# SAUSA300_0070 Putative lysophospholipase, Staphylococcus aureus

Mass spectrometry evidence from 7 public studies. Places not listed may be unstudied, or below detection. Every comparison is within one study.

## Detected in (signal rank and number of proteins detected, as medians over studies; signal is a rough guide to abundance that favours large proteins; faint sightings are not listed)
- cultured cells; rank 260 of 1400 (7 studies, 210 to 520)

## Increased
- cells of Staphylococcus aureus USA300 LAC grown in TSB; 6 h vs 3 h of growth: 1.9-fold (n=4)
- cells of Staphylococcus aureus USA300 LAC grown in TSB; 16 h vs 3 h of growth: 2.9-fold (n=4)

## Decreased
- Staphylococcus aureus USA300 Lac (JE2) cells; 6 µM L15 (5 h) vs DMSO: 2.9-fold (n=4)
- Staphylococcus aureus JE2 (MRSA) cultures grown on agar; growth in milk vs growth on BHI: 4.5-fold (n=5)
- Staphylococcus aureus JE2 (MRSA) cultures grown on agar; growth in milk vs growth on bovine serum: 4.7-fold (n=5)